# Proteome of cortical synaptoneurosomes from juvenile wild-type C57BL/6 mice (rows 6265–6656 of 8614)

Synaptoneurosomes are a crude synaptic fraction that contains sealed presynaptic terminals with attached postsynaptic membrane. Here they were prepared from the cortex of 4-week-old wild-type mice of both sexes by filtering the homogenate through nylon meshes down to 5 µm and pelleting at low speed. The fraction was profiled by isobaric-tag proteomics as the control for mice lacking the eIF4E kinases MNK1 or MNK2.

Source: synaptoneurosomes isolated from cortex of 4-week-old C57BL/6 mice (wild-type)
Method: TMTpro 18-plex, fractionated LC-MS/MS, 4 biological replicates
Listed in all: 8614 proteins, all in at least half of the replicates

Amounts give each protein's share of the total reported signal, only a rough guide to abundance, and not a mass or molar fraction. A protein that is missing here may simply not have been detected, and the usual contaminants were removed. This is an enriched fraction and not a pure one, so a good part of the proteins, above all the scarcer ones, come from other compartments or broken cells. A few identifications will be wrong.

Col6a2: 15 ppm; Hykk: 15 ppm; Sema4f: 15 ppm; Usp12: 15 ppm; Sppl2a: 15 ppm; Q8BN57 (Protein C3orf33 homolog): 15 ppm; Brat1: 15 ppm; Klhdc7a: 15 ppm; Sstr2: 15 ppm.
Asic4: 14 ppm; Armcx2: 14 ppm; Rab40c: 14 ppm; Sec61a2: 14 ppm; Amn1: 14 ppm; Armcx4: 14 ppm; Fam107b: 14 ppm; Crebbp: 14 ppm; Ddx20: 14 ppm.
Rgl2: 14 ppm; Mrps24: 14 ppm; Dmap1: 14 ppm; Luc7l2: 14 ppm; Gabrg3: 14 ppm; Scn3a: 14 ppm; Slc25a33: 14 ppm; Lancl3: 14 ppm; Sox9/Sox8: 14 ppm.
Tmem47: 14 ppm; Mtfmt: 14 ppm; Map3k12: 14 ppm; Smap: 14 ppm; Pgghg: 14 ppm; Smarca1: 14 ppm; Palld: 14 ppm; Mpv17: 14 ppm; Nrsn1: 14 ppm.
Nubp2: 14 ppm; Prkdc: 14 ppm; Thyn1: 14 ppm; Reep3: 14 ppm; Mettl15: 14 ppm; Plod1: 14 ppm; Gcc1: 14 ppm; Chrnb2: 14 ppm; Timmdc1: 14 ppm.
Samd12: 14 ppm; Nek1: 14 ppm; Parn: 14 ppm; Prelp: 14 ppm; Ttll7: 14 ppm; Wdfy1: 14 ppm; Shb: 14 ppm; Klhl11: 14 ppm; Extl2: 14 ppm.
Sytl5: 14 ppm; Alk: 14 ppm; Shc2: 14 ppm; Oxa1l: 14 ppm; Tmppe: 14 ppm; Gtdc1: 14 ppm; Scap: 14 ppm; Ehmt1: 14 ppm; Hikeshi: 14 ppm.
Med15: 14 ppm; Rnf157: 14 ppm; Ift52: 14 ppm; Srp9: 14 ppm; Slco3a1: 14 ppm; Chd6: 14 ppm; Fbxw5: 14 ppm; Rnaset2b/Rnaset2a: 14 ppm; Rpl37a: 14 ppm.
Kcnj12: 14 ppm; Pex10: 14 ppm; Med9: 14 ppm; Tmem25: 14 ppm; Cobll1: 14 ppm; Dpf1: 14 ppm; Cdh19: 14 ppm; Adat2: 14 ppm; Col6a1: 14 ppm.
Ccdc167: 14 ppm; Kbtbd4: 14 ppm; Ube2a: 14 ppm; Pcnx2: 14 ppm; Terf2: 14 ppm; Trmt1l: 14 ppm; Ppwd1: 14 ppm; Camkmt: 14 ppm; Pomt2: 14 ppm.
Cdip1: 14 ppm; Pml: 14 ppm; Man1b1: 14 ppm; Dhx38: 14 ppm; Ppil4: 14 ppm; Taf6: 14 ppm; Rhou: 14 ppm; Jpt2: 14 ppm; Triobp: 14 ppm.
Rpusd3: 14 ppm; Sdk1: 14 ppm; Nop53: 14 ppm; Engase: 14 ppm; Nav2: 14 ppm; Kcnf1: 14 ppm; Zfyve26: 14 ppm; Borcs8: 14 ppm; Znf706: 14 ppm.
Igsf11: 14 ppm; Slc30a10: 14 ppm; Celf3: 14 ppm; Neurl1: 14 ppm; Slc37a4: 14 ppm; Mrpl27: 14 ppm; Acvr1: 14 ppm; Nxph1/Nxph2: 14 ppm; Iws1: 14 ppm.
Mapkbp1: 13 ppm; Adgra1: 13 ppm; Rab43: 13 ppm; Adck5: 13 ppm; Spns1: 13 ppm; Naa20: 13 ppm; Setdb1: 13 ppm; Kat7: 13 ppm; Psmd10: 13 ppm.
Sumo2: 13 ppm; Stk3: 13 ppm; Serinc5: 13 ppm; Tle5: 13 ppm; Sc5d: 13 ppm; Smim8: 13 ppm; Cmc1: 13 ppm; Telo2: 13 ppm; Lrrc10b: 13 ppm.
Cers6: 13 ppm; Eloa: 13 ppm; Bet1: 13 ppm; Ttc13: 13 ppm; Abca9: 13 ppm; Tmem51: 13 ppm; Eral1: 13 ppm; Retreg1: 13 ppm; Rnf150: 13 ppm.
Bax: 13 ppm; Krr1: 13 ppm; Bdnf: 13 ppm; Smarcc1: 13 ppm; Unc5b: 13 ppm; Zscan26: 13 ppm; Gpr37: 13 ppm; Echdc2: 13 ppm; Mdn1: 13 ppm.
B2m: 13 ppm; Tmem205: 13 ppm; Nr1d2: 13 ppm; Fcer1g: 13 ppm; Cmtm4: 13 ppm; Epb41l5: 13 ppm; Traf2: 13 ppm; Lsm6: 13 ppm; Actl6a: 13 ppm.
Wdr43: 13 ppm; Ap1s2: 13 ppm; Gfod2: 13 ppm; Nmnat3: 13 ppm; Slc7a6: 13 ppm; Tlnrd1: 13 ppm; Rps20: 13 ppm; Fam20b: 13 ppm; Phax: 13 ppm.
Usp30: 13 ppm; Bin3: 13 ppm; Cd151: 13 ppm; Iffo1: 13 ppm; F11r: 13 ppm; Mtmr14: 13 ppm; Uggt2: 13 ppm; Stard5: 13 ppm; Taf5: 13 ppm.
Tmem165: 13 ppm; Dnmt1: 13 ppm; Sowahb: 13 ppm; Znf22: 13 ppm; Man2b2: 13 ppm; Ccdc97: 13 ppm; Muc5b: 13 ppm; Dusp14: 13 ppm; Sema6d: 13 ppm.
Clic6: 13 ppm; Rnf34: 13 ppm; Adi1: 13 ppm; Senp8: 13 ppm; Chdh: 13 ppm; Tomm6: 13 ppm; Hmgb3: 13 ppm; Phlpp2: 13 ppm; Sat2: 13 ppm.
Dmac1: 13 ppm; Nsd2: 13 ppm; Pdp2: 13 ppm; Mrpl54: 13 ppm; Nop16: 13 ppm; Nek6: 13 ppm; Kdm5b: 13 ppm; Msi1: 13 ppm; Derl1: 13 ppm.
Pkig: 13 ppm; Pcdha12: 13 ppm; Magee2: 13 ppm; 4933427D14Rik: 13 ppm; Slc27a3: 13 ppm; Naglu: 13 ppm; Cox6a2: 13 ppm; Exosc2: 13 ppm; Cuedc1: 13 ppm.
Mepce: 13 ppm; Cep97: 13 ppm; Acvr1c: 13 ppm; Sema5a: 13 ppm; Neu1: 13 ppm; Pxn: 13 ppm; 2410002F23Rik: 13 ppm; Zfp512b: 13 ppm; Dimt1: 13 ppm.
Camta1: 13 ppm; Mapk4: 13 ppm; Syt10: 13 ppm; Plekhg1: 13 ppm; Rtl8b: 13 ppm; Tubgcp5: 13 ppm; Bcl10: 13 ppm; Virma: 13 ppm; Tsen34: 13 ppm.
Ndfip1: 13 ppm; Xk: 13 ppm; Aldh1a2: 12 ppm; Rnf13: 12 ppm; Slc24a3: 12 ppm; Aff4: 12 ppm; Zdhhc17: 12 ppm; Ythdf1: 12 ppm; Rtn2: 12 ppm.
Dnaaf9: 12 ppm; Slc35a4: 12 ppm; D8Ertd738e: 12 ppm; Nol8: 12 ppm; Setd2: 12 ppm; Foxk2: 12 ppm; Smim13: 12 ppm; Dnaaf5: 12 ppm; Nr2c2: 12 ppm.
Lrrc1: 12 ppm; Ube2j2: 12 ppm; Pxdn: 12 ppm; Glipr2: 12 ppm; Nmd3: 12 ppm; Dok4: 12 ppm; Niban1: 12 ppm; Usp22: 12 ppm; S100a8: 12 ppm.
Wdr24: 12 ppm; Icam2: 12 ppm; Irs1: 12 ppm; Mapkapk2: 12 ppm; Apbb2: 12 ppm; Rbm27: 12 ppm; Nes: 12 ppm; Fbn1: 12 ppm; Adipor1: 12 ppm.
Nudt4: 12 ppm; Gstm4: 12 ppm; Efna5: 12 ppm; Tcn2: 12 ppm; Rbm45: 12 ppm; Spata1: 12 ppm; Oxld1: 12 ppm; Sdf2: 12 ppm; Sh3d19: 12 ppm.
Brix1: 12 ppm; Arhgap29: 12 ppm; Dnal4: 12 ppm; Lrrc24: 12 ppm; Ccdc137: 12 ppm; Emsy: 12 ppm; Ddx56: 12 ppm; Ugt1a7: 12 ppm; Sema6b: 12 ppm.
Kctd12b: 12 ppm; Mphosph8: 12 ppm; Bud31: 12 ppm; Trmt112: 12 ppm; Pkn2: 12 ppm; Dpcd: 12 ppm; Tcf4: 12 ppm; Ptpro: 12 ppm; Eif4ebp2: 12 ppm.
Ppan: 12 ppm; Skp2: 12 ppm; Ppp1r14a: 12 ppm; Tmem126b: 12 ppm; Tmem9: 12 ppm; Kti12: 12 ppm; Sra1: 12 ppm; C1qb: 12 ppm; Tmem271rt: 12 ppm.
Rab11fip3: 12 ppm; Wiz: 12 ppm; Slc17a5: 12 ppm; Sil1: 12 ppm; Dffa: 12 ppm; Stradb: 12 ppm; Itpr3: 12 ppm; Tnfaip8: 12 ppm; Ubap2: 12 ppm.
Plpp4: 12 ppm; Dnph1: 12 ppm; Tlcd1: 12 ppm; Fbxo30: 12 ppm; Igtp: 12 ppm; Glce: 12 ppm; Map3k11: 12 ppm; Obscn: 12 ppm; Rfesd: 12 ppm.
Sh3bp5: 12 ppm; Flcn: 12 ppm; Mfsd10: 12 ppm; Abcc5: 12 ppm; Pcdh11x: 12 ppm; Lrrc4: 12 ppm; Utp3: 12 ppm; Rfc2: 12 ppm; Igkc: 12 ppm.
Gpx3: 12 ppm; Rnf2: 12 ppm; Peli1/Peli3: 12 ppm; Ncor1: 12 ppm; Rnf185: 12 ppm; Slu7: 12 ppm; Spire2: 12 ppm; Cacna1h: 12 ppm; Dab2: 12 ppm.
Tceal3: 12 ppm; Nek4: 12 ppm; Slc6a15: 12 ppm; Bbln: 12 ppm; Trmt6: 12 ppm; Synpo2: 12 ppm; Ca7: 12 ppm; Sh3rf3: 12 ppm; Ada: 12 ppm.
Pum2: 12 ppm; Mrpl51: 12 ppm; Ctu1: 12 ppm; Kdm5a: 12 ppm; Zdbf2: 12 ppm; Snrpd1: 12 ppm; Sod3: 12 ppm; Fyco1: 12 ppm; Anp32e: 12 ppm.
Vxn: 12 ppm; Trmt11: 12 ppm; Erf: 12 ppm; Slc25a36: 12 ppm; Vma22: 12 ppm; Abcg4: 12 ppm; Vps37d: 12 ppm; Znf346: 12 ppm; Nprl2: 12 ppm.
Lbhd2: 12 ppm; Il17ra: 12 ppm; Cox20: 12 ppm; Dusp28: 12 ppm; Def8: 12 ppm; Lipe: 11 ppm; Chst2: 11 ppm; Rc3h1: 11 ppm; Qtrt1: 11 ppm.
Prcp: 11 ppm; Ltbp4: 11 ppm; Gas2: 11 ppm; St8sia5: 11 ppm; Glrb: 11 ppm; Map3k13: 11 ppm; Cic: 11 ppm; Tns2: 11 ppm; Helz: 11 ppm.
Rab27a: 11 ppm; Cnot6l: 11 ppm; Trim23: 11 ppm; Gm49486: 11 ppm; Uri1: 11 ppm.